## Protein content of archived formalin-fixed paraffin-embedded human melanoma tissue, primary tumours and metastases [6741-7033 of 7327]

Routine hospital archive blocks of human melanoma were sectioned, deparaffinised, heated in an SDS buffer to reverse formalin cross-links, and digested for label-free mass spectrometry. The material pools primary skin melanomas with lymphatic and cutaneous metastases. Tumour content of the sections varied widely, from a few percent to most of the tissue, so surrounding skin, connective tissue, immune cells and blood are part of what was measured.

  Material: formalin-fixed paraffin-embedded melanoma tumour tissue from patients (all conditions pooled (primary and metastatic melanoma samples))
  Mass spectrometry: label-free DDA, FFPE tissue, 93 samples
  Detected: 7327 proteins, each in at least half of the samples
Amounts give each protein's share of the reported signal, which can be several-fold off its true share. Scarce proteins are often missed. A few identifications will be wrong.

VNN1 (Pantetheinase): 1.1 ppm; CDH11 (Cadherin-11): 1.1 ppm; ENSEMBL:ENSBTAP00000024146 ((Bos taurus) similar to alpha-2-macroglobulin isoform 1): 1.1 ppm; MANBAL (Protein MANBAL): 1.1 ppm; MRPL32 (Large ribosomal subunit protein bL32m): 1.1 ppm; KCTD21 (BTB/POZ domain-containing protein KCTD21): 1.1 ppm; DHPS (Deoxyhypusine synthase): 1 ppm; MICU1 (Calcium uptake protein 1, mitochondrial): 1 ppm; ELOVL5 (Very long chain fatty acid elongase 5): 1 ppm; MED18 (Mediator of RNA polymerase II transcription subunit 18): 1 ppm; CRISP3 (Cysteine-rich secretory protein 3): 1 ppm; EED (Polycomb protein EED): 1 ppm; MTR (Methionine synthase): 1 ppm; MRPL51 (Large ribosomal subunit protein mL51): 1 ppm; ANKZF1 (tRNA endonuclease ANKZF1): 1 ppm; KRTAP11-1 (Keratin-associated protein 11-1): 1 ppm; TBCEL (Tubulin-specific chaperone cofactor E-like protein): 1 ppm; TCN1 (Transcobalamin-1): 1 ppm.
MYBPC2 (Myosin-binding protein C, fast-type): 1 ppm; INTS8 (Integrator complex subunit 8): 1 ppm; PLA2G4B (Cytosolic phospholipase A2 beta): 1 ppm; NFU1 (NFU1 iron-sulfur cluster scaffold homolog, mitochondrial): 1 ppm; HLA-DQA2 (HLA class II histocompatibility antigen, DQ alpha 2 chain): 1 ppm; PLA1A (Phospholipase A1 member A): 1 ppm; MBD3 (Methyl-CpG-binding domain protein 3): 1 ppm; RASAL2 (Ras GTPase-activating protein nGAP): 1 ppm; SLC43A3 (Equilibrative nucleobase transporter 1): 1 ppm; SENP1 (Sentrin-specific protease 1): 1 ppm; FUZ (Protein fuzzy homolog): 1 ppm; SMAD5 (Mothers against decapentaplegic homolog 5): 1 ppm; CRTC3 (CREB-regulated transcription coactivator 3): 1 ppm; IGLV2-8 (Immunoglobulin lambda variable 2-8): 0.99 ppm; SEMA3C (Semaphorin-3C): 0.99 ppm; SNUPN (Snurportin-1): 0.99 ppm; EIF1AD (Probable RNA-binding protein EIF1AD): 0.99 ppm; GOLM2 (Protein GOLM2): 0.98 ppm.
CENPA (Histone H3-like centromeric protein A): 0.98 ppm; LHFPL2 (LHFPL tetraspan subfamily member 2 protein): 0.98 ppm; PRSS23 (Serine protease 23): 0.98 ppm; PIEZO1 (Piezo-type mechanosensitive ion channel component 1): 0.98 ppm; STIM2 (Stromal interaction molecule 2): 0.98 ppm; GPATCH8 (G patch domain-containing protein 8): 0.98 ppm; SLC25A33 (Solute carrier family 25 member 33): 0.98 ppm; CERS5 (Ceramide synthase 5): 0.98 ppm; CFAP410 (Cilia- and flagella-associated protein 410): 0.98 ppm; STARD13 (StAR-related lipid transfer protein 13): 0.97 ppm; RPUSD3 (Mitochondrial mRNA pseudouridine synthase RPUSD3): 0.97 ppm; TYK2 (Non-receptor tyrosine-protein kinase TYK2): 0.97 ppm; PPT2 (Lysosomal thioesterase PPT2): 0.97 ppm; LPAR1 (Lysophosphatidic acid receptor 1): 0.96 ppm; AFG1L (AFG1-like ATPase): 0.96 ppm; TARBP2 (RISC-loading complex subunit TARBP2): 0.96 ppm; USP3 (Ubiquitin carboxyl-terminal hydrolase 3): 0.96 ppm; CEND1 (Cell cycle exit and neuronal differentiation protein 1): 0.96 ppm.
GIMAP6 (GTPase IMAP family member 6): 0.96 ppm; DHRS13 (Dehydrogenase/reductase SDR family member 13): 0.95 ppm; RDH16 (Retinol dehydrogenase 16): 0.95 ppm; SASH1 (SAM and SH3 domain-containing protein 1): 0.95 ppm; RPS6KB1 (Ribosomal protein S6 kinase beta-1): 0.95 ppm; CAB39L (Calcium-binding protein 39-like): 0.95 ppm; PHYHD1 (Phytanoyl-CoA dioxygenase domain-containing protein 1): 0.95 ppm; FASTKD1 (FAST kinase domain-containing protein 1, mitochondrial): 0.95 ppm; MET (Hepatocyte growth factor receptor): 0.94 ppm; IRF2 (Interferon regulatory factor 2): 0.94 ppm; PERP (p53 apoptosis effector related to PMP-22): 0.94 ppm; SLC25A35 (Solute carrier family 25 member 35): 0.94 ppm; OSGEPL1 (tRNA N6-adenosine threonylcarbamoyltransferase, mitochondrial): 0.94 ppm; RAF1 (RAF proto-oncogene serine/threonine-protein kinase): 0.94 ppm; RWDD4 (RWD domain-containing protein 4): 0.94 ppm; TIMELESS (Protein timeless homolog): 0.94 ppm; CERS4 (Ceramide synthase 4): 0.93 ppm; ZFP36L1 (mRNA decay activator protein ZFP36L1): 0.93 ppm.
KIFAP3 (Kinesin-associated protein 3): 0.93 ppm; CDA (Cytidine deaminase): 0.92 ppm; RELB (Transcription factor RelB): 0.92 ppm; LGI4 (Leucine-rich repeat LGI family member 4): 0.92 ppm; QSOX2 (Sulfhydryl oxidase 2): 0.91 ppm; YRDC (Threonylcarbamoyl-AMP synthase): 0.91 ppm; MYL4 (Myosin light chain 4): 0.9 ppm; FKBP14 (Peptidyl-prolyl cis-trans isomerase FKBP14): 0.9 ppm; TSC22D2 (TSC22 domain family protein 2): 0.9 ppm; MAN1A2 (Mannosyl-oligosaccharide 1,2-alpha-mannosidase IB): 0.9 ppm; CNIH3 (Protein cornichon homolog 3): 0.9 ppm; ALKBH7 (Alpha-ketoglutarate-dependent dioxygenase alkB homolog 7, mitochondrial): 0.9 ppm; PDHA2 (Pyruvate dehydrogenase E1 component subunit alpha, testis-specific form, mitochondrial): 0.89 ppm; CD4 (T-cell surface glycoprotein CD4): 0.89 ppm; EPHB2 (Ephrin type-B receptor 2): 0.88 ppm; BSDC1 (BSD domain-containing protein 1): 0.88 ppm; TRMU (Mitochondrial tRNA-specific 2-thiouridylase 1): 0.88 ppm; PRMT2 (Protein arginine N-methyltransferase 2): 0.88 ppm.
EVA1B (Protein eva-1 homolog B): 0.88 ppm; MEGF6 (Multiple epidermal growth factor-like domains protein 6): 0.88 ppm; TMEM38B (Trimeric intracellular cation channel type B): 0.87 ppm; CACTIN (Splicing factor Cactin): 0.87 ppm; CBLL1 (E3 ubiquitin-protein ligase Hakai): 0.87 ppm; STS (Steryl-sulfatase): 0.87 ppm; ENPP2 (Autotaxin): 0.87 ppm; GIMAP2 (GTPase IMAP family member 2): 0.86 ppm; RBMX2 (RNA-binding motif protein, X-linked 2): 0.86 ppm; SMARCAL1 (SWI/SNF-related matrix-associated actin-dependent regulator of chromatin subfamily A-like protein 1): 0.86 ppm; VRK3 (Serine/threonine-protein kinase VRK3): 0.86 ppm; PNISR (Arginine/serine-rich protein PNISR): 0.86 ppm; THG1L (Probable tRNA(His) guanylyltransferase): 0.86 ppm; EIF4E2 (Eukaryotic translation initiation factor 4E type 2): 0.86 ppm; C1QTNF5 (Complement C1q tumor necrosis factor-related protein 5): 0.85 ppm; PSEN2 (Presenilin-2): 0.85 ppm; CTSF (Cathepsin F): 0.85 ppm; MNAT1 (CDK-activating kinase assembly factor MAT1): 0.85 ppm.
ADSS1 (Adenylosuccinate synthetase isozyme 1): 0.84 ppm; NME7 (Nucleoside diphosphate kinase homolog 7): 0.84 ppm; FLI1 (Friend leukemia integration 1 transcription factor): 0.84 ppm; DDX51 (ATP-dependent RNA helicase DDX51): 0.84 ppm; MAGED1 (Melanoma-associated antigen D1): 0.83 ppm; BLOC1S6 (Biogenesis of lysosome-related organelles complex 1 subunit 6): 0.83 ppm; SFXN4 (Sideroflexin-4): 0.82 ppm; DDX49 (Probable ATP-dependent RNA helicase DDX49): 0.82 ppm; GPM6A (Neuronal membrane glycoprotein M6-a): 0.82 ppm; SP140 (Nuclear body protein SP140): 0.82 ppm; MMP1 (Interstitial collagenase): 0.82 ppm; MBOAT2 (Membrane-bound glycerophospholipid O-acyltransferase 2): 0.81 ppm; SHKBP1 (SH3KBP1-binding protein 1): 0.81 ppm; SLCO2A1 (Solute carrier organic anion transporter family member 2A1): 0.81 ppm; NCALD (Neurocalcin-delta): 0.81 ppm; MFSD6 (Major facilitator superfamily domain-containing protein 6): 0.81 ppm; TUBGCP6 (Gamma-tubulin complex component 6): 0.8 ppm; SLC25A17 (Peroxisomal membrane protein PMP34): 0.8 ppm.
CEP131 (Centrosomal protein of 131 kDa): 0.8 ppm; MAPK7 (Mitogen-activated protein kinase 7): 0.8 ppm; BPTF (Nucleosome-remodeling factor subunit BPTF): 0.8 ppm; CPNE8 (Copine-8): 0.8 ppm; LTBP3 (Latent-transforming growth factor beta-binding protein 3): 0.8 ppm; IGF1R (Insulin-like growth factor 1 receptor): 0.8 ppm; HSD11B2 (11-beta-hydroxysteroid dehydrogenase type 2): 0.8 ppm; RNF13 (E3 ubiquitin-protein ligase RNF13): 0.79 ppm; VPS37A (Vacuolar protein sorting-associated protein 37A): 0.79 ppm; GLT8D1 (Glycosyltransferase 8 domain-containing protein 1): 0.79 ppm; CHD5 (Chromodomain-helicase-DNA-binding protein 5): 0.79 ppm; OSBPL5 (Oxysterol-binding protein-related protein 5): 0.79 ppm; CYP4F8 (Cytochrome P450 4F8): 0.79 ppm; PROM2 (Prominin-2): 0.78 ppm; NHEJ1 (Non-homologous end-joining factor 1): 0.78 ppm; PRIM1 (DNA primase small subunit): 0.78 ppm; JPT1 (Jupiter microtubule associated homolog 1): 0.78 ppm; SPIRE1 (Protein spire homolog 1): 0.78 ppm.
IQGAP3 (Ras GTPase-activating-like protein IQGAP3): 0.77 ppm; ARFRP1 (ADP-ribosylation factor-related protein 1): 0.77 ppm; NPM2 (Nucleoplasmin-2): 0.77 ppm; IGFBP2 (Insulin-like growth factor-binding protein 2): 0.77 ppm; DEFA3 (Neutrophil defensin 3): 0.77 ppm; SLC39A1 (Zinc transporter ZIP1): 0.77 ppm; ZNF749 (Zinc finger protein 749): 0.77 ppm; TXNL4A (Thioredoxin-like protein 4A): 0.76 ppm; TRIL (TLR4 interactor with leucine rich repeats): 0.76 ppm; SNTA1 (Alpha-1-syntrophin): 0.76 ppm; CYP4F22 (Ultra-long-chain fatty acid omega-hydroxylase): 0.76 ppm; ITM2B (Integral membrane protein 2B): 0.76 ppm; ZKSCAN1 (Zinc finger protein with KRAB and SCAN domains 1): 0.76 ppm; IGLV1-36 (Immunoglobulin lambda variable 1-36): 0.76 ppm; HMGCR (3-hydroxy-3-methylglutaryl-coenzyme A reductase): 0.75 ppm; CSNK1D (Casein kinase I isoform delta): 0.75 ppm; RFLNB (Refilin-B): 0.75 ppm; NUMBL (Numb-like protein): 0.75 ppm.
IDO1 (Indoleamine 2,3-dioxygenase 1): 0.75 ppm; TRMT13 (tRNA:m(4)X modification enzyme TRM13 homolog): 0.75 ppm; XRRA1 (X-ray radiation resistance-associated protein 1): 0.74 ppm; OASL (2'-5'-oligoadenylate synthase-like protein): 0.74 ppm; PAX5 (Paired box protein Pax-5): 0.73 ppm; STARD5 (StAR-related lipid transfer protein 5): 0.73 ppm; PPP1R3D (Protein phosphatase 1 regulatory subunit 3D): 0.73 ppm; SPOCK2 (Testican-2): 0.73 ppm; TNFAIP8L3 (Tumor necrosis factor alpha-induced protein 8-like protein 3): 0.73 ppm; AXL (Tyrosine-protein kinase receptor UFO): 0.73 ppm; DHRS3 (Short-chain dehydrogenase/reductase 3): 0.73 ppm; PLEKHF1 (Pleckstrin homology domain-containing family F member 1): 0.73 ppm; ESRP2 (Epithelial splicing regulatory protein 2): 0.73 ppm; DOLPP1 (Dolichyldiphosphatase 1): 0.73 ppm; SYT4 (Synaptotagmin-4): 0.72 ppm; GCSH (Glycine cleavage system H protein, mitochondrial): 0.72 ppm; SNX13 (Sorting nexin-13): 0.72 ppm; TATDN3 (Deoxyribonuclease TATDN3): 0.72 ppm.
VNN2 (Pantetheine hydrolase VNN2): 0.72 ppm; YIF1A (Protein YIF1A): 0.72 ppm; IGHV2-70D (Immunoglobulin heavy variable 2-70D): 0.72 ppm; GPALPP1 (GPALPP motifs-containing protein 1): 0.71 ppm; ANGPTL7 (Angiopoietin-related protein 7): 0.71 ppm; TBC1D8B (TBC1 domain family member 8B): 0.71 ppm; KLK11 (Kallikrein-11): 0.71 ppm; PSEN1 (Presenilin-1): 0.71 ppm; NEDD1 (Protein NEDD1): 0.71 ppm; SGCB (Beta-sarcoglycan): 0.71 ppm; CLCA2 (Calcium-activated chloride channel regulator 2): 0.7 ppm; IGLC7 (Immunoglobulin lambda constant 7): 0.7 ppm; NHSL1 (NHS-like protein 1): 0.7 ppm; KAT8 (Histone acetyltransferase KAT8): 0.7 ppm; RAP2C (Ras-related protein Rap-2c): 0.7 ppm; HSP90AB4P (Putative heat shock protein HSP 90-beta 4): 0.7 ppm; CCNYL1 (Cyclin-Y-like protein 1): 0.7 ppm; KCTD14 (BTB/POZ domain-containing protein KCTD14): 0.7 ppm.
CSRP3 (Cysteine and glycine-rich protein 3): 0.7 ppm; LIN28A (Protein lin-28 homolog A): 0.69 ppm; SOSTDC1 (Sclerostin domain-containing protein 1): 0.69 ppm; CETP (Cholesteryl ester transfer protein): 0.69 ppm; SLC17A5 (Sialin): 0.69 ppm; EMB (Embigin): 0.69 ppm; GTF2H1 (General transcription factor IIH subunit 1): 0.69 ppm; B4GALT7 (Beta-1,4-galactosyltransferase 7): 0.68 ppm; MTFMT (Methionyl-tRNA formyltransferase, mitochondrial): 0.68 ppm; FMO1 (Flavin-containing monooxygenase 1): 0.68 ppm; NFYA (Nuclear transcription factor Y subunit alpha): 0.67 ppm; IGHV3-66 (Immunoglobulin heavy variable 3-66): 0.67 ppm; PLEKHM2 (Pleckstrin homology domain-containing family M member 2): 0.67 ppm; CPB1 (Carboxypeptidase B): 0.67 ppm; ST3GAL5 (Lactosylceramide alpha-2,3-sialyltransferase): 0.67 ppm; MAST4 (Microtubule-associated serine/threonine-protein kinase 4): 0.67 ppm; SRXN1 (Sulfiredoxin-1): 0.67 ppm; GPAT2 (Glycerol-3-phosphate acyltransferase 2, mitochondrial): 0.67 ppm.
MYO19 (Unconventional myosin-XIX): 0.67 ppm; MAGEC2 (Melanoma-associated antigen C2): 0.66 ppm; FZD7 (Frizzled-7): 0.66 ppm; EIF4ENIF1 (Eukaryotic translation initiation factor 4E transporter): 0.66 ppm; ERCC1 (DNA excision repair protein ERCC-1): 0.66 ppm; SLC26A2 (Sulfate transporter): 0.66 ppm; PCNT (Pericentrin): 0.66 ppm; TGFBR2 (TGF-beta receptor type-2): 0.66 ppm; CPEB2 (Cytoplasmic polyadenylation element-binding protein 2): 0.66 ppm; BCL11B (B-cell lymphoma/leukemia 11B): 0.65 ppm; GTF2H3 (General transcription factor IIH subunit 3): 0.65 ppm; IGF2BP1 (Insulin-like growth factor 2 mRNA-binding protein 1): 0.65 ppm; NDUFAF1 (Complex I intermediate-associated protein 30, mitochondrial): 0.65 ppm; GAB2 (GRB2-associated-binding protein 2): 0.65 ppm; POLR2J (DNA-directed RNA polymerase II subunit RPB11-a): 0.65 ppm; EDEM3 (ER degradation-enhancing alpha-mannosidase-like protein 3): 0.65 ppm; EFHD1 (EF-hand domain-containing protein D1): 0.65 ppm; CLIC6 (Chloride intracellular channel protein 6): 0.65 ppm.
DHX35 (Probable ATP-dependent RNA helicase DHX35): 0.65 ppm; CYTIP (Cytohesin-interacting protein): 0.64 ppm; DNASE1L3 (Deoxyribonuclease gamma): 0.63 ppm; RAB39B (Ras-related protein Rab-39B): 0.63 ppm; STK32A (Serine/threonine-protein kinase 32A): 0.63 ppm; CLTCL1 (Clathrin heavy chain 2): 0.63 ppm; MAST1 (Microtubule-associated serine/threonine-protein kinase 1): 0.63 ppm; LENG9 (Leukocyte receptor cluster member 9): 0.63 ppm; SLC22A3 (Solute carrier family 22 member 3): 0.62 ppm; CENPV (Centromere protein V): 0.62 ppm; PTPRK (Receptor-type tyrosine-protein phosphatase kappa): 0.62 ppm; WIPF3 (WAS/WASL-interacting protein family member 3): 0.62 ppm; TNIK (TRAF2 and NCK-interacting protein kinase): 0.62 ppm; GAGE13 (G antigen 13): 0.61 ppm; ICA1 (Islet cell autoantigen 1): 0.61 ppm; PKD2 (Polycystin-2): 0.61 ppm; PLAUR (Urokinase plasminogen activator surface receptor): 0.6 ppm; YIPF6 (Protein YIPF6): 0.6 ppm.
TCP11L1 (T-complex protein 11-like protein 1): 0.6 ppm; RALGAPA2 (Ral GTPase-activating protein subunit alpha-2): 0.6 ppm; PIAS1 (E3 SUMO-protein ligase PIAS1): 0.6 ppm; TNFAIP3 (Tumor necrosis factor alpha-induced protein 3): 0.6 ppm; CWC27 (Spliceosome-associated protein CWC27 homolog): 0.6 ppm; MTMR3 (Phosphatidylinositol-3,5-bisphosphate 3-phosphatase MTMR3): 0.59 ppm; GULP1 (PTB domain-containing engulfment adapter protein 1): 0.59 ppm; PJA2 (E3 ubiquitin-protein ligase Praja-2): 0.59 ppm; SPRED1 (Sprouty-related, EVH1 domain-containing protein 1): 0.59 ppm; RAD9A (Cell cycle checkpoint control protein RAD9A): 0.59 ppm; ENDOG (Endonuclease G, mitochondrial): 0.58 ppm; EDIL3 (EGF-like repeat and discoidin I-like domain-containing protein 3): 0.58 ppm; CDKN2AIPNL (CDKN2AIP N-terminal-like protein): 0.58 ppm; MCOLN3 (Mucolipin-3): 0.58 ppm; SAMSN1 (SAM domain-containing protein SAMSN-1): 0.58 ppm; TXLNG (Gamma-taxilin): 0.57 ppm; SH3BP5L (SH3 domain-binding protein 5-like): 0.57 ppm; CEP170B (Centrosomal protein of 170 kDa protein B): 0.57 ppm.
KIFC3 (Kinesin-like protein KIFC3): 0.57 ppm; SLC39A11 (Zinc transporter ZIP11): 0.57 ppm; MREG (Melanoregulin): 0.57 ppm; ICMT (Protein-S-isoprenylcysteine O-methyltransferase): 0.56 ppm; BRD1 (Bromodomain-containing protein 1): 0.56 ppm; DNAJC21 (DnaJ homolog subfamily C member 21): 0.56 ppm; RCOR1 (REST corepressor 1): 0.56 ppm; KIF21A (Kinesin-like protein KIF21A): 0.56 ppm; PLEKHA4 (Pleckstrin homology domain-containing family A member 4): 0.56 ppm; POLR2I (DNA-directed RNA polymerase II subunit RPB9): 0.56 ppm; FPGT (Fucose-1-phosphate guanylyltransferase): 0.55 ppm; RAC3 (Ras-related C3 botulinum toxin substrate 3): 0.55 ppm; TJAP1 (Tight junction-associated protein 1): 0.55 ppm; SLAMF1 (Signaling lymphocytic activation molecule): 0.55 ppm; CLEC14A (C-type lectin domain family 14 member A): 0.54 ppm; IGKV6-21 (Immunoglobulin kappa variable 6-21): 0.54 ppm; C15orf40 (UPF0235 protein C15orf40): 0.54 ppm; CTSK (Cathepsin K): 0.54 ppm.
RAB17 (Ras-related protein Rab-17): 0.54 ppm; SMPD1 (Sphingomyelin phosphodiesterase): 0.54 ppm; EMILIN3 (EMILIN-3): 0.54 ppm; ITFG1 (T-cell immunomodulatory protein): 0.54 ppm; PAG1 (Phosphoprotein associated with glycosphingolipid-enriched microdomains 1): 0.54 ppm.